## Schizosaccharomyces pombe sry1 Serine racemase

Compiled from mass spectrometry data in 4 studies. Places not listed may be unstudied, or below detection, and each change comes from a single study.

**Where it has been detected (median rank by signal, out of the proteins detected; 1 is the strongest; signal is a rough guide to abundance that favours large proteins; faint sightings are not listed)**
• cultured cells; no. 1500 of 2400 (3 studies, 210 to 2100)

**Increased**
• phosphate-free medium for 4 h vs before starvation [Schizosaccharomyces pombe whole-cell lysates]: 1.6x
• phosphate-free medium for 8 h vs before starvation [Schizosaccharomyces pombe whole-cell lysates]: 1.6x
• phosphate-free medium for 12 h vs before starvation [Schizosaccharomyces pombe whole-cell lysates]: 1.6x
• phosphate-free medium for 24 h vs before starvation [Schizosaccharomyces pombe whole-cell lysates]: 1.6x